# Cytosolic TurboID labelling versus no-ligase background in Drosophila larval fat body at the start of wing disc repair

V5-tagged TurboID without any targeting signal was expressed in the larval fat body, where it biotinylates proteins in the cytosol and nucleus. Biotin-fed larvae carrying a genetic wing disc ablation system were sampled at the start of repair (0 h). NeutrAvidin pull-downs from fat bodies were compared with those from lacZ-expressing larvae lacking a ligase.

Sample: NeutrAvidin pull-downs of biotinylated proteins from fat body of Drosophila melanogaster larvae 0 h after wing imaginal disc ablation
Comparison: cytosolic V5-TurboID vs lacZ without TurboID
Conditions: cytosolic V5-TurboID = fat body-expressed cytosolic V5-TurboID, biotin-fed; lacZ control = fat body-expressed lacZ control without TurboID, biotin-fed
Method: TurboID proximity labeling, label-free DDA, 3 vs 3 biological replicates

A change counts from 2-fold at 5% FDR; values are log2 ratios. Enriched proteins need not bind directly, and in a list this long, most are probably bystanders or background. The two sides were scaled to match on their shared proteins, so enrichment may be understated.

Of 879 proteins tested, 330 were enriched.

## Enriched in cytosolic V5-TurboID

| Gene name | Protein | Log2 ratio | q |
| --- | --- | --- | --- |
| Chd64 | Transgelin | +8.4 | 8e-05 |
| PAPLA1 | LD21067p | +7.7 | 0.0002 |
| vig | LD07162p | +7.7 | 7e-05 |
| Slmap | Sarcolemmal membrane-associated protein | +7.4 | 0.0002 |
| qkr58E-1 | GH05812p | +7.1 | 0.0002 |
| eEF1delta | Probable elongation factor 1-delta | +6.9 | 0.0001 |
| HIP-R | Hsc70-interacting protein 2 | +6.5 | 0.0007 |
| cora | Protein 4.1 homolog | +6.5 | 0.0003 |
| CG13096 | Ribosomal L1 domain-containing protein CG13096 | +6.3 | 0.0007 |
| lig | Lingerer, isoform E | +6.3 | 0.0008 |
| Dmel\CG3226 | Calcyclin-binding protein | +6.3 | 0.0001 |
| Pglym78 | Phosphoglycerate mutase | +6.2 | 5e-05 |
| Lpin | Lipin isoform K | +6.1 | 0.0001 |
| Nmt | Glycylpeptide N-tetradecanoyltransferase | +6.0 | 0.0001 |
| Capr | Caprin, isoform B | +6.0 | 0.003 |
| Fam114A | FI01459p | +5.9 | 0.0002 |
| Sf3b1 | CG2807, isoform A | +5.9 | 7e-05 |
| anon-WO0118547.243 | CG7414, isoform D | +5.8 | 0.0003 |
| Cf2 | Chorion transcription factor Cf2 | +5.8 | 0.0002 |
| Map205 | 205 kDa microtubule-associated protein | +5.8 | 0.005 |
| ArfGAP3 | ADP-ribosylation factor GTPase activating protein 3, isoform A | +5.8 | 0.0001 |
| nudC | Nuclear migration protein nudC | +5.7 | 0.0003 |
| Hsc70Cb | Hsc70Cb, isoform A | +5.7 | 0.0001 |
| Sf3b3 | Splicing factor 3B subunit 3 | +5.6 | 0.0004 |
| TER94 | Transitional endoplasmic reticulum ATPase TER94 | +5.6 | 0.004 |
| Hex-A | Phosphotransferase | +5.5 | 0.004 |
| Ald | Fructose-bisphosphate aldolase | +5.5 | 7e-05 |
| Sec16 | Sec16 ortholog, isoform F | +5.4 | 0.0006 |
| Targ2 | GH17661p | +5.4 | 0.0002 |
| Indy | Protein I'm not dead yet | +5.3 | 0.0002 |
| Grasp65 | Grasp65 | +5.3 | 0.0006 |
| HIPP1 | FI23914p1 | +5.3 | 0.0003 |
| eIF4B | Eukaryotic initiation factor 4B | +5.2 | 0.0003 |
| bocks | LEM domain-containing protein Bocksbeutel | +5.2 | 0.0005 |
| BcDNA:GH07921 | CG8108, isoform A | +5.2 | 0.04 |
| PKD | Serine/threonine-protein kinase | +5.2 | 0.0002 |
| Dmel\CG31974 | AT24407p | +5.1 | 0.003 |
| Nup214 | Nuclear pore complex protein Nup214 | +5.1 | 0.001 |
| eRF1 | Eukaryotic peptide chain release factor subunit 1 | +5.1 | 0.002 |
| shot | Short stop, isoform H | +5.0 | 0.0002 |
| Trabd | RE12073p | +5.0 | 0.0001 |
| alt | Aluminum tubes, isoform G | +5.0 | 0.0003 |
| GstD6 | Glutathione S-transferase D6 | +4.9 | 0.0003 |
| mora | Cysteine and histidine-rich domain-containing protein morgana | +4.9 | 0.0001 |
| CG1737-RA | CG1737, isoform A | +4.9 | 0.0009 |
| beta'COP | Coatomer subunit beta' | +4.8 | 0.001 |
| capt | Adenylyl cyclase-associated protein | +4.8 | 8e-05 |
| Pax | Paxillin, isoform F | +4.8 | 0.0002 |
| CG5381 | CG5381, isoform A | +4.8 | 0.0002 |
| mxt | Eukaryotic translation initiation factor 4E-binding protein Mextli | +4.8 | 0.0003 |
| ps | RNA-binding protein Pasilla | +4.7 | 0.004 |
| Pfrx | 6-phosphofructo 2-kinase/fructose 2,6-bisphosphatase long form | +4.7 | 7e-05 |
| mask | Multiple ankyrin repeats single KH domain, isoform C | +4.6 | 0.003 |
| Sps1 | Inactive selenide, water dikinase-like protein | +4.6 | 0.0006 |
| Uba5 | Ubiquitin-like modifier-activating enzyme 5 | +4.6 | 0.002 |
| Dmel\CG15717 | CG15717-PA | +4.5 | 0.0003 |
| su(r) | Dihydropyrimidine dehydrogenase | +4.5 | 0.0002 |
| Vap33 | LD30122p | +4.4 | 7e-05 |
| nop5 | Nucleolar protein 58 | +4.4 | 0.001 |
| AOX1 | Aldehyde oxidase 1 | +4.4 | 0.001 |
| CG42389 | Miles to go, isoform E | +4.4 | 0.0003 |
| CCT8 | T-complex protein 1 subunit theta | +4.4 | 0.0003 |
| G6pd | Glucose-6-phosphate 1-dehydrogenase | +4.4 | 0.0002 |
| vig2 | Vig2, isoform B | +4.4 | 0.0002 |
| Larp4B | La-related protein Larp4B | +4.3 | 0.0003 |
| zetaCOP | Coat protein (Coatomer) zeta, isoform A | +4.3 | 0.0002 |
| Dmel\CG3397 | GH17980p | +4.3 | 0.0001 |
| Fim | FI19014p1 | +4.2 | 0.0003 |
| Edc3 | Enhancer of mRNA-decapping protein 3 | +4.2 | 0.003 |
| CG34417 | Uncharacterized protein, isoform T | +4.2 | 0.0007 |
| Nup50 | Nuclear pore complex protein Nup50 | +4.2 | 0.0001 |
| Cdep | Chondrocyte-derived ezrin-like domain containing protein ortholog, isoform E | +4.2 | 0.002 |
| Dmel\CG8545 | LD11307p | +4.2 | 0.0003 |
| Syx18 | Syntaxin-18 | +4.2 | 0.005 |
| Nup98-96 | Nuclear pore complex protein Nup98-Nup96 | +4.1 | 0.001 |
| Nopp140 | Nopp140, isoform E | +4.1 | 0.002 |
| Rel | Nuclear factor NF-kappa-B p110 subunit | +4.1 | 0.001 |
| msk | D-Importin 7/RanBP7 | +4.1 | 0.0007 |
| Cisd | CDGSH iron-sulfur domain protein | +4.1 | 0.003 |
| CG8525 | CG8525, isoform A | +4.1 | 0.0004 |
| PP2A-B' | PP2A-B', isoform Q | +4.1 | 0.001 |
| Jabba | Jabba, isoform C | +4.1 | 0.0002 |
| CG4593-RA | CG4593, isoform A | +4.0 | 0.001 |
| Adi1 | Acireductone dioxygenase | +4.0 | 0.0002 |
| SrpRbeta | Signal recognition particle receptor subunit beta | +4.0 | 0.0003 |
| lqf | FI19443p1 | +4.0 | 0.0003 |
| l(1)G0020 | RNA cytidine acetyltransferase | +4.0 | 0.003 |
| lva | Protein lava lamp | +4.0 | 0.05 |
| Ahcy | Adenosylhomocysteinase | +4.0 | 0.0002 |
| PhLP2 | Phosducin-like protein 2 | +3.9 | 0.0003 |
| glob1 | GEO09476p1 | +3.9 | 0.0007 |
| GckIII | non-specific serine/threonine protein kinase | +3.9 | 0.001 |
| FKBP59 | Peptidylprolyl isomerase | +3.9 | 0.001 |
| Sec24AB | Sec24AB ortholog, isoform A | +3.9 | 0.002 |
| CG8414 | Polynucleotide 5'-hydroxyl-kinase NOL9 | +3.8 | 0.002 |
| Gyf | GIGYF family protein Gyf | +3.8 | 0.0002 |
| spoon | RE73736p | +3.8 | 0.0003 |
| eRF3 | Ef1alpha-like factor, isoform A | +3.8 | 0.0001 |
| SmB | Small nuclear ribonucleoprotein-associated protein B | +3.8 | 0.0003 |
| CG8547 | CG8547, isoform C | +3.8 | 0.0001 |
| Trx2 | Thioredoxin-2 | +3.7 | 0.02 |
| CNBP | CCHC-type zinc finger nucleic acid binding protein | +3.7 | 0.002 |
| larp | La-related protein 1 | +3.7 | 0.0002 |
| Eb1 | Eb1, isoform A | +3.7 | 0.003 |
| CG8963 | CG8963, isoform A | +3.7 | 0.0002 |
| Pepck1 | Phosphoenolpyruvate carboxykinase [GTP] | +3.7 | 0.0003 |
| RanGAP | Ran GTPase activating protein, isoform B | +3.7 | 0.01 |
| BEST:CK00496 | Uncharacterized protein, isoform A | +3.6 | 0.0002 |
| RpS19a | Small ribosomal subunit protein eS19A | +3.6 | 0.0001 |
| Mondo | LD38259p | +3.6 | 0.005 |
| hyd | Hyperplastic discs, isoform B | +3.6 | 0.009 |
| RPA1 | Replication protein A 70 kDa DNA-binding subunit | +3.6 | 0.0003 |
| Clbn | Ribosome quality control complex subunit NEMF homolog | +3.6 | 0.0003 |
| CG2691 | CG2691, isoform B | +3.6 | 0.0006 |
| Noc1 | Nucleolar complex protein 1 | +3.6 | 0.0003 |
| Msp300 | Muscle-specific protein 300 kDa, isoform G | +3.6 | 0.0007 |
| Men | Malic enzyme | +3.5 | 0.0009 |
| Gmap | Golgi microtubule-associated protein, isoform A | +3.5 | 0.003 |
| path | Proton-coupled amino acid transporter-like protein pathetic | +3.5 | 0.0001 |
| garz | Gartenzwerg, isoform B | +3.4 | 0.005 |
| CG5174 | CG5174, isoform N | +3.4 | 0.0008 |
| Cortactin | Cortactin, isoform A | +3.4 | 0.003 |
| AIMP1 | AaRS-interacting multifunctional protein 1 | +3.4 | 0.005 |
| La | La protein homolog | +3.3 | 0.0004 |
| Lsd-2 | Lipid storage droplets surface-binding protein 2 | +3.3 | 0.0002 |
| Brr2 | U5 small nuclear ribonucleoprotein 200 kDa helicase | +3.3 | 0.0007 |
| Dmel\CG33217 | RE15216p | +3.3 | 0.001 |
| CG14286 | UPF0488 protein CG14286 | +3.2 | 0.0002 |
| qkr58E-2 | Quaking related 58E-2, isoform A | +3.2 | 0.0007 |
| Dhx15 | ATP-dependent RNA helicase DHX15 homolog | +3.2 | 0.01 |
| Non1 | Nucleolar GTP-binding protein 1 | +3.2 | 0.001 |
| Mppa | Mitochondrial-processing peptidase subunit alpha | +3.1 | 0.02 |
| Fmr1 | Fmr1, isoform G | +3.1 | 0.0007 |
| Rrp5 | rRNA biogenesis protein RRP5 | +3.1 | 0.0008 |
| eEF1beta | Probable elongation factor 1-beta | +3.1 | 0.02 |
| Pvr | PDGF-and VEGF-receptor related, isoform J | +3.1 | 0.01 |
| eIF5 | Eukaryotic translation initiation factor 5 | +3.0 | 0.001 |
| Ranbp21 | LD26789p | +3.0 | 0.002 |
| hts | Hu li tai shao, isoform P | +3.0 | 0.0002 |
| Vha55 | Vacuolar H[+]-ATPase 55kD subunit, isoform C | +3.0 | 0.0002 |
| Hmbs | hydroxymethylbilane synthase | +3.0 | 0.007 |
| Dmel\CG6910 | CG6910, isoform B | +3.0 | 0.004 |
| Mgat2 | Alpha-1,6-mannosyl-glycoprotein 2-beta-N-acetylglucosaminyltransferase | +3.0 | 0.003 |
| eIF5B | Eukaryotic translation initiation factor 5B | +2.9 | 0.0002 |
| eIF4E1 | Eukaryotic translation initiation factor 4E1 | +2.9 | 0.0004 |
| Nap1 | LD21576p | +2.9 | 0.0002 |
| NAT1 | NAT1, isoform D | +2.9 | 0.0002 |
| HDAC6 | Histone deacetylase 6, isoform G | +2.9 | 0.007 |
| CaMKI | Calcium/calmodulin dependent protein kinase I | +2.9 | 0.0009 |
| eIF3g1 | Eukaryotic translation initiation factor 3 subunit G-1 | +2.9 | 0.0002 |
| Unc-115a | Unc-115a, isoform B | +2.9 | 0.0004 |
| Usp7 | Ubiquitin carboxyl-terminal hydrolase 7 | +2.9 | 0.0007 |
| obe | Obelus | +2.9 | 0.004 |
| Agxt | Alanine--glyoxylate aminotransferase | +2.8 | 0.0002 |
| CG30122 | Uncharacterized protein, isoform C | +2.8 | 0.003 |
| 4E-T | Eukaryotic translation initiation factor 4E transporter | +2.8 | 0.002 |
| eIF3b | Eukaryotic translation initiation factor 3 subunit B | +2.8 | 0.008 |
| Idh | Isocitrate dehydrogenase | +2.7 | 0.001 |
| zip | Myosin heavy chain, non-muscle | +2.7 | 0.01 |
| tmod | Tropomodulin, isoform N | +2.7 | 0.001 |
| Prosalpha6 | Proteasome subunit alpha type-1 | +2.7 | 0.001 |
| Spt5 | Transcription elongation factor SPT5 | +2.7 | 0.002 |
| CSN4 | COP9 signalosome subunit 4, isoform B | +2.6 | 0.004 |
| Ns2 | Nucleolar GTP-binding protein 2 | +2.6 | 0.005 |
| GstD2 | Glutathione S-transferase D2 | +2.6 | 0.008 |
| Nlp | Nucleoplasmin, isoform B | +2.6 | 0.003 |
| Srp54k | Signal recognition particle 54 kDa protein | +2.6 | 0.0003 |
| pst | GH06117p | +2.6 | 0.004 |
| Nup358 | E3 SUMO-protein ligase RanBP2 | +2.5 | 0.0007 |
| eIF2Bepsilon | Translation initiation factor eIF2B subunit epsilon | +2.5 | 0.05 |
| ATPCL | ATP-citrate synthase | +2.4 | 0.0002 |
| SmD1 | Probable small nuclear ribonucleoprotein Sm D1 | +2.4 | 0.001 |
| MetRS | Methionyl-tRNA synthetase | +2.4 | 0.001 |
| Pu | GTP cyclohydrolase 1 | +2.4 | 0.001 |
| eIF4H1 | RNA-binding protein 2, isoform D | +2.4 | 0.0007 |
| deltaCOP | Coatomer subunit delta | +2.4 | 0.0002 |
| CG30069 | SAXO downstream of blistered | +2.4 | 0.002 |
| Marc | FI02892p | +2.3 | 0.002 |
| Rpn13 | Regulatory particle non-ATPase 13, isoform G | +2.3 | 0.01 |
| fabp | Fatty acid bindin protein, isoform B | +2.3 | 0.005 |
| Nop60B | H/ACA ribonucleoprotein complex subunit 4 | +2.3 | 0.0005 |
| eIF2beta | Eukaryotic translation initiation factor 2 subunit 2 | +2.3 | 0.0007 |
| jar | Jaguar, isoform L | +2.3 | 0.006 |
| cPges | Cytosolic Prostaglandin E synthase | +2.3 | 0.01 |
| CG11334 | Methylthioribose-1-phosphate isomerase | +2.2 | 0.0003 |
| Srp72 | Signal recognition particle subunit SRP72 | +2.2 | 0.0002 |
| Vps13 | Intermembrane lipid transfer protein Vps13 | +2.2 | 0.002 |
| iPLA2-VIA | Calcium-independent phospholipase A2 VIA, isoform A | +2.2 | 0.003 |
| Cdlc2 | Dynein light chain 2, cytoplasmic | +2.2 | 0.007 |
| Drp1 | Dynamin related protein 1, isoform A | +2.2 | 0.0007 |
| Nulp1 | BcDNA.GH11023 | +2.1 | 0.001 |
| Dlic | Dynein light intermediate chain, isoform A | +2.1 | 0.01 |
| ClC-b | Chloride channel protein | +2.1 | 0.003 |
| CG17338 | LD28489p | +2.1 | 0.003 |
| Past1 | AT21416p | +2.1 | 0.0006 |
| Prx2 | Peroxiredoxin 2 | +2.1 | 0.003 |
| CG5787 | CG5787, isoform A | +2.1 | 0.02 |
| Top2 | DNA topoisomerase 2 | +2.1 | 0.002 |
| Atx2 | Ataxin-2 homolog | +2.1 | 0.002 |
| Dmel\CG17593 | PAT complex subunit CCDC47 | +2.0 | 0.005 |
| eIF3d1 | Eukaryotic translation initiation factor 3 subunit D-1 | +2.0 | 0.0004 |
| rb | AP-3 complex subunit beta | +2.0 | 0.001 |
| FucT6 | Alpha-(1,6)-fucosyltransferase | +2.0 | 0.001 |
| CCT2 | T-complex protein 1 subunit beta | +2.0 | 0.001 |
| Rpn11 | 26S proteasome non-ATPase regulatory subunit 14 | +2.0 | 0.002 |
| Prosbeta6 | Proteasome subunit beta type-1 | +1.9 | 0.003 |
| Dmel\CG11444 | GM14292p | +1.9 | 0.02 |
| san | Probable N-acetyltransferase san | +1.9 | 0.0009 |
| MRP | Multidrug-Resistance like protein 1, isoform I | +1.9 | 0.03 |
| regucalcin | Regucalcin, isoform D | +1.9 | 0.005 |
| ens | Ensconsin, isoform F | +1.9 | 0.01 |
| CG5168 | CG5168, isoform A | +1.9 | 0.005 |
| lap | Like-AP180, isoform D | +1.9 | 0.008 |
| me31B | ATP-dependent RNA helicase me31b | +1.9 | 0.0006 |
| Usp14 | Ubiquitin carboxyl-terminal hydrolase | +1.9 | 0.009 |
| Fer1HCH | Ferritin heavy chain | +1.8 | 0.02 |
| Dmel\CG9330 | ATP-binding cassette sub-family F member 3 | +1.8 | 0.001 |
| Ent2 | Equilibrative nucleoside transporter 2, isoform A | +1.8 | 0.005 |
| Tret1 | Trehalose transporter 1 | +1.8 | 0.02 |
| Prosalpha2 | Proteasome subunit alpha type-2 | +1.8 | 0.007 |
| Dmel\CG6195 | AT06125p | +1.8 | 0.0009 |
| Top1 | DNA topoisomerase I | +1.8 | 0.005 |
| CkIIalpha | Casein kinase II subunit alpha | +1.8 | 0.006 |
| CG3164 | CG3164, isoform B | +1.8 | 0.002 |
| eIF3a | Eukaryotic translation initiation factor 3 subunit A | +1.8 | 0.0008 |
| Pex5 | Peroxisomal targeting signal 1 receptor | +1.8 | 0.006 |
| GstE9 | Glutathione S transferase E9 | +1.7 | 0.01 |
| Pal1 | peptidylamidoglycolate lyase | +1.7 | 0.01 |
| CG1648 | CG1648, isoform A | +1.7 | 0.003 |
| Npl4 | Nuclear protein localization protein 4 homolog | +1.7 | 0.02 |
| eIF4G1 | Eukaryotic translation initiation factor 4G, isoform B | +1.7 | 0.002 |
| Got2 | Aspartate aminotransferase | +1.7 | 0.007 |
| Dmel\CG10973 | LD28549p | +1.6 | 0.02 |
| Dph2 | 2-(3-amino-3-carboxypropyl)histidine synthase subunit 2 | +1.6 | 0.01 |
| CG10737 | Uncharacterized protein, isoform T | +1.6 | 0.006 |
| uex | Unextended protein | +1.6 | 0.01 |
| CG30382 | Proteasome subunit alpha type | +1.6 | 0.002 |
| CG3702 | CG3702, isoform A | +1.6 | 0.01 |
| Fer2LCH | Ferritin | +1.5 | 0.008 |
| Noc2 | Nucleolar complex protein 2 | +1.5 | 0.006 |
| GstE1 | GH14654p | +1.5 | 0.005 |
| Glys | Glycogen [starch] synthase | +1.5 | 0.004 |
| Srp68 | Signal recognition particle subunit SRP68 | +1.5 | 0.001 |
| bel | Belle, isoform B | +1.5 | 0.004 |
| jdp | J domain-containing protein | +1.5 | 0.02 |
| Itpr | Inositol 1,4,5-trisphosphate receptor | +1.5 | 0.02 |
| eEF2 | Eukaryotic translation elongation factor 2 | +1.5 | 0.007 |
| AIMP2 | Probable aminoacyl tRNA synthase complex-interacting multifunctional protein 2 | +1.4 | 0.005 |
| Sf3a1 | Splicing factor 3A subunit 1 | +1.4 | 0.01 |
| Nmd3 | EG:152A3.1 protein | +1.4 | 0.01 |
| Tango5 | FI17817p1 | +1.4 | 0.03 |
| GluProRS | Bifunctional glutamate/proline--tRNA ligase | +1.4 | 0.002 |
| Hsp68 | Heat shock protein 68 | +1.3 | 0.001 |
| CG11857 | Uncharacterized protein, isoform C | +1.3 | 0.02 |
| CG2982 | CG2982, isoform B | +1.3 | 0.005 |
| Ns1 | Guanine nucleotide-binding protein-like 3 homolog | +1.3 | 0.02 |
| Ank | Ankyrin, isoform B | +1.3 | 0.01 |
| LRP1 | LDL receptor protein 1, isoform F | +1.3 | 0.02 |
| sut1 | LD44652p | +1.3 | 0.02 |
| Nup154 | Nuclear pore complex protein Nup154 | +1.3 | 0.03 |
| Dmel\CG6767 | CG6767, isoform B | +1.3 | 0.005 |
| Pp2A-29B | Protein phosphatase PP2A regulatory subunit A | +1.3 | 0.02 |
| RpS10b | Small ribosomal subunit protein eS10B | +1.3 | 0.002 |
| sta | Small ribosomal subunit protein uS2 | +1.3 | 0.003 |
| Hrb27C | Heterogeneous nuclear ribonucleoprotein 27C | +1.3 | 0.002 |
| CG1416 | CG1416, isoform A | +1.2 | 0.01 |
| Ufm1 | Ubiquitin-fold modifier 1 | +1.2 | 0.007 |
| beta-Spec | Spectrin beta chain | +1.2 | 0.002 |
| Stat92E | Signal transducer and activator of transcription | +1.2 | 0.02 |
| Ar1 | Aldo-keto reductase 1B | +1.2 | 0.01 |
| CG1703 | CG1703, isoform A | +1.2 | 0.02 |
| Sec22 | Sec22 ortholog, isoform B | +1.2 | 0.01 |
| Gk2 | glycerol kinase | +1.2 | 0.008 |
| SerRS | serine--tRNA ligase | +1.2 | 0.03 |
| CG8129 | CG8129, isoform B | +1.2 | 0.01 |
| ArgRS | Probable arginine--tRNA ligase, cytoplasmic | +1.2 | 0.04 |
| Drat | Death resistor Adh domain containing target, isoform C | +1.1 | 0.01 |
| Faf2 | Fas-associated factor, isoform A | +1.1 | 0.04 |
| Dp1 | Dodeca-satellite-binding protein 1, isoform A | +1.1 | 0.006 |
| SrpRalpha | Signal recognition particle receptor subunit alpha homolog | +1.1 | 0.02 |
| sqd | RNA-binding protein squid | +1.1 | 0.02 |
| RpLP0 | 60S acidic ribosomal protein P0 | +1.1 | 0.006 |
| Rs1 | RNA helicase | +1.1 | 0.02 |
| Tps1 | BcDNA.GH08860 | +1.1 | 0.005 |
| CG9281 | CG9281, isoform B | +1.1 | 0.02 |
| eIF3f1 | Eukaryotic translation initiation factor 3 subunit F-1 | +1.0 | 0.02 |
| Ufl1 | E3 UFM1-protein ligase 1 homolog | +1.0 | 0.01 |

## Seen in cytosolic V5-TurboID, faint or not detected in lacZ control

| Gene | Protein name | Replicates detected |
| --- | --- | --- |
| dHspB8 | LD37169p | 3/3 |
| ArfGAP1 | ADP-ribosylation factor GTPase activating protein 1, isoform A | 3/3 |
| bic | Transcription factor BTF3 | 3/3 |
| Droj2 | DnaJ-like-2, isoform A | 3/3 |
| v | Tryptophan 2,3-dioxygenase | 3/3 |
| CysRS | Cysteine--tRNA ligase, cytoplasmic | 3/3 |
| Atg3 | Autophagy-related protein 3 | 3/3 |
| grsm | Granny smith, isoform F | 3/3 |
| Cdc37 | Hsp90 co-chaperone Cdc37 | 3/3 |
| CG9643 | Protein-lysine N-methyltransferase CG9643 | 3/3 |
| CG8331 | Receptor expression-enhancing protein | 3/3 |
| ras | Inosine-5'-monophosphate dehydrogenase | 3/3 |
| Inos | Inositol-3-phosphate synthase | 3/3 |
| Tango11 | Transport and golgi organization 11, isoform B | 3/3 |
| how | Held out wings, isoform F | 3/3 |
| Ykt6 | LD34211p | 3/3 |
| Dmel\CG10289 | Fiery mountain, isoform A | 3/3 |
| Ist1 | IST1 homolog | 3/3 |
| shrb | Charged multivesicular body protein 4 | 3/3 |
| GM130 | Golgi matrix protein 130 kD ortholog | 3/3 |
| Snap29 | LD03592p | 3/3 |
| tral | Trailer hitch, isoform H | 3/3 |
| Rnp4F | RNA-binding protein 4F | 3/3 |
| DCP1 | Decapping protein 1, isoform A | 3/3 |
| Sap47 | Synapse-associated protein of 47 kDa | 3/3 |
| wdp | Protein windpipe | 3/3 |
| Rab11 | Rab11 | 3/3 |
| Veneno | Veneno | 3/3 |
| Lamtor3 | Ragulator complex protein LAMTOR3 homolog | 3/3 |
| CG8578 | CG8578, isoform A | 3/3 |
| Prp39 | Pre-mRNA-processing factor 39 | 3/3 |
| Reps | GH06923p | 3/3 |
| koi | Klaroid, isoform D | 3/3 |
| CG3760-RB | CG3760, isoform C | 3/3 |
| Prosalpha3 | Proteasome subunit alpha type-4 | 3/3 |
| GstD5 | Glutathione S-transferase D5 | 3/3 |
| CG14230 | Probable RNA-binding protein CG14230 | 3/3 |
| BcDNA:RE63412 | E2 ubiquitin-conjugating enzyme | 3/3 |
| REG | LD45860p | 3/3 |
| AspRS-m | Aspartyl-tRNA synthetase, mitochondrial, isoform A | 3/3 |
| eIF2D | Eukaryotic translation initiation factor 2D | 3/3 |
| EndoGI | Endonuclease G inhibitor, isoform A | 3/3 |
| I-2 | Inhibitor-2, isoform B | 3/3 |

Labelled proteins are cytosolic, nuclear or face the cytosol. They include cytoskeletal proteins (Chd64, Map205, coracle, cortactin) and glycolytic enzymes (aldolase, hexokinase, Pglym78). Cytosolic regulators of membrane traffic (TER94, Sec16, ArfGAP1 and ArfGAP3) also appear, consistent with a free ligase reaching the cytosolic face of organelles but not their lumen.